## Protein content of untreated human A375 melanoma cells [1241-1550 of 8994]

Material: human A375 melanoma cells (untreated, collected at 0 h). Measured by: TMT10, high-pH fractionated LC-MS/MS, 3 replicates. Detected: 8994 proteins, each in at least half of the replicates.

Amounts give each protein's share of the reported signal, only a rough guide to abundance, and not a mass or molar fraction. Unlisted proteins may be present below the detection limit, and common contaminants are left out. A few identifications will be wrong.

| gene name | protein name | abundance (ppm) |
| --- | --- | --- |
| LARP4 | La-related protein 4 | 180 |
| SNRPB/SNRPN | Small nuclear ribonucleoprotein-associated proteins B and B' | 180 |
| ZPR1 | Zinc finger protein ZPR1 | 180 |
| ZW10 | Centromere/kinetochore protein zw10 homolog | 180 |
| THUMPD1 | THUMP domain-containing protein 1 | 180 |
| SRI | Sorcin | 180 |
| TMEM214 | Transmembrane protein 214 | 180 |
| SCP2 | Sterol carrier protein 2 | 180 |
| NIT2 | Omega-amidase NIT2 | 180 |
| SNW1 | SNW domain-containing protein 1 | 180 |
| SSBP1 | Single-stranded DNA-binding protein, mitochondrial | 180 |
| IVD | Isovaleryl-CoA dehydrogenase, mitochondrial | 180 |
| AP1G1 | AP-1 complex subunit gamma-1 | 180 |
| OXSR1 | Serine/threonine-protein kinase OSR1 | 170 |
| KIFC1 | Kinesin-like protein KIFC1 | 170 |
| RHEB | GTP-binding protein Rheb | 170 |
| RBM12B | RNA-binding protein 12B | 170 |
| TARDBP | TAR DNA-binding protein 43 | 170 |
| NSD2 | Histone-lysine N-methyltransferase NSD2 | 170 |
| RTF1 | RNA polymerase-associated protein RTF1 homolog | 170 |
| ETHE1 | Persulfide dioxygenase ETHE1, mitochondrial | 170 |
| POLE | DNA polymerase epsilon catalytic subunit A | 170 |
| PDHB | Pyruvate dehydrogenase E1 component subunit beta, mitochondrial | 170 |
| ARFGEF1 | Brefeldin A-inhibited guanine nucleotide-exchange protein 1 | 170 |
| TXNL1 | Thioredoxin-like protein 1 | 170 |
| DST | Dystonin | 170 |
| CSRP1 | Cysteine and glycine-rich protein 1 | 170 |
| HMMR | Hyaluronan mediated motility receptor | 170 |
| ESD | S-formylglutathione hydrolase | 170 |
| POLR1B | DNA-directed RNA polymerase I subunit RPA2 | 170 |
| IDH3B | Isocitrate dehydrogenase [NAD] subunit beta, mitochondrial | 170 |
| PDLIM5 | PDZ and LIM domain protein 5 | 170 |
| WBP11 | WW domain-binding protein 11 | 170 |
| ETFB | Electron transfer flavoprotein subunit beta | 170 |
| BTAF1 | TATA-binding protein-associated factor 172 | 170 |
| PUM1 | Pumilio homolog 1 | 170 |
| COPS2 | COP9 signalosome complex subunit 2 | 170 |
| RUFY1 | RUN and FYVE domain-containing protein 1 | 170 |
| ABR | Active breakpoint cluster region-related protein | 170 |
| FARSA | Phenylalanine--tRNA ligase alpha subunit | 170 |
| PSMB7 | Proteasome subunit beta type-7 | 170 |
| MYG1 | MYG1 exonuclease | 170 |
| P3H1 | Prolyl 3-hydroxylase 1 | 170 |
| SH3PXD2A | SH3 and PX domain-containing protein 2A | 170 |
| TIMM50 | Mitochondrial import inner membrane translocase subunit TIM50 | 170 |
| NPLOC4 | Nuclear protein localization protein 4 homolog | 170 |
| MPHOSPH10 | U3 small nucleolar ribonucleoprotein protein MPP10 | 170 |
| BAG3 | BAG family molecular chaperone regulator 3 | 170 |
| PAPSS1 | Bifunctional 3'-phosphoadenosine 5'-phosphosulfate synthase 1 | 170 |
| LIG1 | DNA ligase 1 | 170 |
| WNK1 | Serine/threonine-protein kinase WNK1 | 170 |
| GLO1 | Lactoylglutathione lyase | 170 |
| TASOR | Protein TASOR | 170 |
| DNAJC3 | DnaJ homolog subfamily C member 3 | 170 |
| CHAMP1 | Chromosome alignment-maintaining phosphoprotein 1 | 170 |
| RACGAP1 | Rac GTPase-activating protein 1 | 170 |
| NAA25 | N-alpha-acetyltransferase 25, NatB auxiliary subunit | 170 |
| NUDCD1 | NudC domain-containing protein 1 | 170 |
| KIF14 | Kinesin-like protein KIF14 | 170 |
| ZMPSTE24 | CAAX prenyl protease 1 homolog | 170 |
| TNPO3 | Transportin-3 | 170 |
| TMF1 | TATA element modulatory factor | 170 |
| PIN4 | Peptidyl-prolyl cis-trans isomerase NIMA-interacting 4 | 170 |
| MTDH | Protein LYRIC | 170 |
| CBR1 | Carbonyl reductase [NADPH] 1 | 170 |
| CAMSAP2 | Calmodulin-regulated spectrin-associated protein 2 | 170 |
| PRRC2A | Protein PRRC2A | 170 |
| PRKACA | cAMP-dependent protein kinase catalytic subunit alpha | 170 |
| HEXB | Beta-hexosaminidase subunit beta | 170 |
| PSMB2 | Proteasome subunit beta type-2 | 170 |
| KIF2A | Kinesin-like protein KIF2A | 170 |
| VIRMA | Protein virilizer homolog | 170 |
| TLN2 | Talin-2 | 170 |
| PGM3 | Phosphoacetylglucosamine mutase | 170 |
| PSME4 | Proteasome activator complex subunit 4 | 170 |
| PSMA5 | Proteasome subunit alpha type-5 | 170 |
| PPAT | Amidophosphoribosyltransferase | 170 |
| BPNT1 | 3'(2'),5'-bisphosphate nucleotidase 1 | 170 |
| RAD23B | UV excision repair protein RAD23 homolog B | 170 |
| STK24 | Serine/threonine-protein kinase 24 | 170 |
| RAP1A | Ras-related protein Rap-1A | 170 |
| DCTN2 | Dynactin subunit 2 | 170 |
| OGFOD1 | Prolyl 3-hydroxylase OGFOD1 | 170 |
| NIP7 | 60S ribosome subunit biogenesis protein NIP7 homolog | 170 |
| RPS15 | 40S ribosomal protein S15 | 170 |
| HMGA1 | High mobility group protein HMG-I/HMG-Y | 170 |
| MESD | LRP chaperone MESD | 170 |
| DNTTIP2 | Deoxynucleotidyltransferase terminal-interacting protein 2 | 160 |
| KPNA2 | Importin subunit alpha-1 | 160 |
| ATP6V1B2 | V-type proton ATPase subunit B, brain isoform | 160 |
| TRIR | Telomerase RNA component interacting RNase | 160 |
| PSME3 | Proteasome activator complex subunit 3 | 160 |
| ELOA | Elongin-A | 160 |
| LARP7 | La-related protein 7 | 160 |
| ARHGEF7 | Rho guanine nucleotide exchange factor 7 | 160 |
| SBNO1 | Protein strawberry notch homolog 1 | 160 |
| CLTA | Clathrin light chain A | 160 |
| SUB1 | Activated RNA polymerase II transcriptional coactivator p15 | 160 |
| HM13 | Signal peptide peptidase | 160 |
| CLTB | Clathrin light chain B | 160 |
| SKIC3 | Superkiller complex protein 3 | 160 |
| SGTA | Small glutamine-rich tetratricopeptide repeat-containing protein alpha | 160 |
| SAR1A | Small COPII coat GTPase SAR1A | 160 |
| WDR12 | Ribosome biogenesis protein WDR12 | 160 |
| IPO4 | Importin-4 | 160 |
| PDE12 | 2',5'-phosphodiesterase 12 | 160 |
| ESYT2 | Extended synaptotagmin-2 | 160 |
| RFC1 | Replication factor C subunit 1 | 160 |
| TMOD3 | Tropomodulin-3 | 160 |
| RTF2 | Replication termination factor 2 | 160 |
| NSFL1C | NSFL1 cofactor p47 | 160 |
| DHX38 | Pre-mRNA-splicing factor ATP-dependent RNA helicase PRP16 | 160 |
| TIPRL | TIP41-like protein | 160 |
| RTN4 | Reticulon-4 | 160 |
| LBR | Delta(14)-sterol reductase LBR | 160 |
| RBBP6 | E3 ubiquitin-protein ligase RBBP6 | 160 |
| TRIP13 | Pachytene checkpoint protein 2 homolog | 160 |
| SEC24C | Protein transport protein Sec24C | 160 |
| ZMAT2 | Zinc finger matrin-type protein 2 | 160 |
| CSTF3 | Cleavage stimulation factor subunit 3 | 160 |
| USP34 | Ubiquitin carboxyl-terminal hydrolase 34 | 160 |
| KDM3B | Lysine-specific demethylase 3B | 160 |
| RANBP3 | Ran-binding protein 3 | 160 |
| EMC1 | ER membrane protein complex subunit 1 | 160 |
| ACTL6A | Actin-like protein 6A | 160 |
| ACTR2 | Actin-related protein 2 | 160 |
| URB1 | Nucleolar pre-ribosomal-associated protein 1 | 160 |
| TUBGCP2 | Gamma-tubulin complex component 2 | 160 |
| TCEA1 | Transcription elongation factor A protein 1 | 160 |
| ATP5F1E/ATP5F1EP2 | ATP synthase F(1) complex subunit epsilon, mitochondrial | 160 |
| DNAJC13 | DnaJ homolog subfamily C member 13 | 160 |
| STUB1 | E3 ubiquitin-protein ligase CHIP | 160 |
| SPECC1L | Cytospin-A | 160 |
| HLA-DRA | HLA class II histocompatibility antigen, DR alpha chain | 160 |
| ZZEF1 | Zinc finger ZZ-type and EF-hand domain-containing protein 1 | 160 |
| RPRD2 | Regulation of nuclear pre-mRNA domain-containing protein 2 | 160 |
| SWAP70 | Switch-associated protein 70 | 160 |
| TP53BP1 | TP53-binding protein 1 | 160 |
| RAB8A | Ras-related protein Rab-8A | 160 |
| IMPA1 | Inositol monophosphatase 1 | 160 |
| NLRP2 | NACHT, LRR and PYD domains-containing protein 2 | 160 |
| CALCOCO2 | Calcium-binding and coiled-coil domain-containing protein 2 | 160 |
| TXNDC12 | Thioredoxin domain-containing protein 12 | 160 |
| YWHAB | 14-3-3 protein beta/alpha | 160 |
| BPTF | Nucleosome-remodeling factor subunit BPTF | 160 |
| TFB2M | Dimethyladenosine transferase 2, mitochondrial | 160 |
| AKR7A2 | Aflatoxin B1 aldehyde reductase member 2 | 160 |
| ATP2B4 | Plasma membrane calcium-transporting ATPase 4 | 160 |
| POLR1E | DNA-directed RNA polymerase I subunit RPA49 | 160 |
| ACO1 | Cytoplasmic aconitate hydratase | 160 |
| UFD1 | Ubiquitin recognition factor in ER-associated degradation protein 1 | 160 |
| KNTC1 | Kinetochore-associated protein 1 | 160 |
| APRT | Adenine phosphoribosyltransferase | 160 |
| TYMS | Thymidylate synthase | 160 |
| RNF213 | E3 ubiquitin-protein ligase RNF213 | 160 |
| SNRNP40 | U5 small nuclear ribonucleoprotein 40 kDa protein | 160 |
| ATAD2 | ATPase family AAA domain-containing protein 2 | 160 |
| ISY1 | Pre-mRNA-splicing factor ISY1 homolog | 160 |
| ERO1A | ERO1-like protein alpha | 160 |
| NAP1L4 | Nucleosome assembly protein 1-like 4 | 160 |
| PLCG1 | 1-phosphatidylinositol 4,5-bisphosphate phosphodiesterase gamma-1 | 160 |
| FAM3C | Protein FAM3C | 160 |
| VAPB | Vesicle-associated membrane protein-associated protein B/C | 160 |
| RFC4 | Replication factor C subunit 4 | 160 |
| OAS3 | 2'-5'-oligoadenylate synthase 3 | 160 |
| HMGA2 | High mobility group protein HMGI-C | 160 |
| GBE1 | 1,4-alpha-glucan-branching enzyme | 160 |
| GLOD4 | Glyoxalase domain-containing protein 4 | 160 |
| FRG1 | Protein FRG1 | 150 |
| ILK | Scaffold protein ILK | 150 |
| C11orf98 | Uncharacterized protein C11orf98 | 150 |
| PRDX4 | Peroxiredoxin-4 | 150 |
| GSR | Glutathione reductase, mitochondrial | 150 |
| TMA7/TMA7B | Translation machinery-associated protein 7 | 150 |
| GCC2 | GRIP and coiled-coil domain-containing protein 2 | 150 |
| NOL8 | Nucleolar protein 8 | 150 |
| EXOC4 | Exocyst complex component 4 | 150 |
| TMX3 | Protein disulfide-isomerase TMX3 | 150 |
| ERC1 | ELKS/Rab6-interacting/CAST family member 1 | 150 |
| PPFIA1 | Liprin-alpha-1 | 150 |
| ARFGAP2 | ADP-ribosylation factor GTPase-activating protein 2 | 150 |
| TTLL12 | Tubulin--tyrosine ligase-like protein 12 | 150 |
| FHOD1 | FH1/FH2 domain-containing protein 1 | 150 |
| EFHD2 | EF-hand domain-containing protein D2 | 150 |
| CD74 | HLA class II histocompatibility antigen gamma chain | 150 |
| TBCD | Tubulin-specific chaperone D | 150 |
| RBM6 | RNA-binding protein 6 | 150 |
| RPL27A | Large ribosomal subunit protein uL15 | 150 |
| THADA | tRNA (32-2'-O)-methyltransferase regulator THADA | 150 |
| YME1L1 | ATP-dependent zinc metalloprotease YME1L1 | 150 |
| ATP5PD | ATP synthase peripheral stalk subunit d, mitochondrial | 150 |
| SCRIB | Protein scribble homolog | 150 |
| MOGS | Mannosyl-oligosaccharide glucosidase | 150 |
| PSME3IP1 | PSME3-interacting protein | 150 |
| SEC16A | Protein transport protein Sec16A | 150 |
| NDC80 | Kinetochore protein NDC80 homolog | 150 |
| CARM1 | Histone-arginine methyltransferase CARM1 | 150 |
| WAPL | Wings apart-like protein homolog | 150 |
| PSMB5 | Proteasome subunit beta type-5 | 150 |
| AFG2A | ATPase family gene 2 protein homolog A | 150 |
| MAD1L1 | Mitotic spindle assembly checkpoint protein MAD1 | 150 |
| SOX5 | SRY-box transcription factor 5 | 150 |
| HSDL2 | Hydroxysteroid dehydrogenase-like protein 2 | 150 |
| PC | Pyruvate carboxylase, mitochondrial | 150 |
| METAP1 | Methionine aminopeptidase 1 | 150 |
| SACM1L | Phosphatidylinositol-3-phosphatase SAC1 | 150 |
| SDAD1 | Protein SDA1 homolog | 150 |
| MRPS22 | Small ribosomal subunit protein mS22 | 150 |
| COPS4 | COP9 signalosome complex subunit 4 | 150 |
| CDC42 | Cell division control protein 42 homolog | 150 |
| PTPA | Serine/threonine-protein phosphatase 2A activator | 150 |
| DYNLL1 | Dynein light chain 1, cytoplasmic | 150 |
| MOV10 | Helicase MOV-10 | 150 |
| CDC16 | Cell division cycle protein 16 homolog | 150 |
| POLDIP2 | Polymerase delta-interacting protein 2 | 150 |
| BCL2L2 | Bcl-2-like protein 2 | 150 |
| SNU13 | NHP2-like protein 1 | 150 |
| RAB3GAP1 | Rab3 GTPase-activating protein catalytic subunit | 150 |
| TXLNG | Gamma-taxilin | 150 |
| SNX12 | Sorting nexin-12 | 150 |
| TBL1XR1 | F-box-like/WD repeat-containing protein TBL1XR1 | 150 |
| CSNK1A1/CSNK1A1L | Casein kinase I isoform alpha | 150 |
| PITPNA | Phosphatidylinositol transfer protein alpha isoform | 150 |
| NEMF | Ribosome quality control complex subunit NEMF | 150 |
| CNN2 | Calponin-2 | 150 |
| DHX8 | ATP-dependent RNA helicase DHX8 | 150 |
| PARP4 | Protein mono-ADP-ribosyltransferase PARP4 | 150 |
| MANF | Mesencephalic astrocyte-derived neurotrophic factor | 150 |
| H0YHG0 | DnaJ homolog subfamily C member 14 | 150 |
| STK3 | Serine/threonine-protein kinase 3 | 150 |
| GTF2F1 | General transcription factor IIF subunit 1 | 150 |
| RBBP5 | Retinoblastoma-binding protein 5 | 150 |
| LSG1 | Large subunit GTPase 1 homolog | 150 |
| NMD3 | 60S ribosomal export protein NMD3 | 150 |
| RFC5 | Replication factor C subunit 5 | 150 |
| EIF2B3 | Translation initiation factor eIF2B subunit gamma | 150 |
| SVIL | Supervillin | 150 |
| PRRC2B | Protein PRRC2B | 150 |
| DHX36 | ATP-dependent DNA/RNA helicase DHX36 | 150 |
| MAT2B | Methionine adenosyltransferase 2 subunit beta | 150 |
| TOMM20 | Mitochondrial import receptor subunit TOM20 homolog | 150 |
| IRGQ | Immunity-related GTPase family Q protein | 150 |
| SUMO1 | Small ubiquitin-related modifier 1 | 150 |
| NNMT | Nicotinamide N-methyltransferase | 150 |
| BICD2 | Protein bicaudal D homolog 2 | 150 |
| EIF2AK2 | Interferon-induced, double-stranded RNA-activated protein kinase | 150 |
| NCOA5 | Nuclear receptor coactivator 5 | 150 |
| NCLN | BOS complex subunit NCLN | 150 |
| PDLIM4 | PDZ and LIM domain protein 4 | 150 |
| ANKHD1 | Ankyrin repeat and KH domain-containing protein 1 | 150 |
| SRGAP2 | SLIT-ROBO Rho GTPase-activating protein 2 | 150 |
| SRM | Spermidine synthase | 150 |
| WDR5 | WD repeat-containing protein 5 | 150 |
| KLC1 | Kinesin light chain 1 | 150 |
| ERP29 | Endoplasmic reticulum resident protein 29 | 150 |
| PTCD3 | Small ribosomal subunit protein mS39 | 150 |
| CERS2 | Ceramide synthase 2 | 150 |
| RRP15 | RRP15-like protein | 150 |
| CDC40 | Pre-mRNA-processing factor 17 | 150 |
| AGK | Acylglycerol kinase, mitochondrial | 150 |
| UBE3A | Ubiquitin-protein ligase E3A | 150 |
| POLR3A | DNA-directed RNA polymerase III subunit RPC1 | 150 |
| TKFC | Triokinase/FMN cyclase | 150 |
| DNAJC9 | DnaJ homolog subfamily C member 9 | 150 |
| ITGB4 | Integrin beta-4 | 140 |
| DARS2 | Aspartate--tRNA ligase, mitochondrial | 140 |
| CTBP2 | C-terminal-binding protein 2 | 140 |
| P4HA1 | Prolyl 4-hydroxylase subunit alpha-1 | 140 |
| SDHA | Succinate dehydrogenase [ubiquinone] flavoprotein subunit, mitochondrial | 140 |
| ILVBL | 2-hydroxyacyl-CoA lyase 2 | 140 |
| EPHX1 | Epoxide hydrolase 1 | 140 |
| SLC1A5 | Neutral amino acid transporter B(0) | 140 |
| ERCC6L | DNA excision repair protein ERCC-6-like | 140 |
| KPNA1 | Importin subunit alpha-5 | 140 |
| SAAL1 | Protein SAAL1 | 140 |
| MYL12B/MYL12A | Myosin regulatory light chain 12B | 140 |
| PRP4K | Serine/threonine-protein kinase PRP4 homolog | 140 |
| TUBGCP3 | Gamma-tubulin complex component 3 | 140 |
| SLC25A11 | Mitochondrial 2-oxoglutarate/malate carrier protein | 140 |
| USP11 | Ubiquitin carboxyl-terminal hydrolase 11 | 140 |
| GRB2 | Growth factor receptor-bound protein 2 | 140 |
| GSK3B | Glycogen synthase kinase-3 beta | 140 |
| STAG1 | Cohesin subunit SA-1 | 140 |
| MTCL2 | Microtubule cross-linking factor 2 | 140 |
| WASHC5 | WASH complex subunit 5 | 140 |
| MFAP1 | Microfibrillar-associated protein 1 | 140 |
| BAIAP2 | BAR/IMD domain-containing adapter protein 2 | 140 |
| ATP5PO | ATP synthase peripheral stalk subunit OSCP, mitochondrial | 140 |
| SCAMP3 | Secretory carrier-associated membrane protein 3 | 140 |
| PDHX | Pyruvate dehydrogenase protein X component, mitochondrial | 140 |
| RAB13 | Ras-related protein Rab-13 | 140 |
| PSMD5 | 26S proteasome non-ATPase regulatory subunit 5 | 140 |
| WDHD1 | WD repeat and HMG-box DNA-binding protein 1 | 140 |
| MDC1 | Mediator of DNA damage checkpoint protein 1 | 140 |
| TRMT6 | tRNA (adenine(58)-N(1))-methyltransferase non-catalytic subunit TRM6 | 140 |
| UQCRC1 | Cytochrome b-c1 complex subunit 1, mitochondrial | 140 |
| HMOX2 | Heme oxygenase 2 | 140 |
| CMPK1 | UMP-CMP kinase | 140 |
| RECQL5 | ATP-dependent DNA helicase Q5 | 140 |
| TRIP11 | Thyroid receptor-interacting protein 11 | 140 |
| XRN1 | 5'-3' exoribonuclease 1 | 140 |
| ITPRID2 | Protein ITPRID2 | 140 |
| MRI1 | Methylthioribose-1-phosphate isomerase | 140 |
| TMED10 | Transmembrane emp24 domain-containing protein 10 | 140 |
| AGPS | Alkyldihydroxyacetonephosphate synthase, peroxisomal | 140 |
| CPSF7 | Cleavage and polyadenylation specificity factor subunit 7 | 140 |
| RAB10 | Ras-related protein Rab-10 | 140 |
| GLS | Glutaminase kidney isoform, mitochondrial | 140 |
| SMC5 | Structural maintenance of chromosomes protein 5 | 140 |
| CSNK2A1/CSNK2A3 | Casein kinase II subunit alpha | 140 |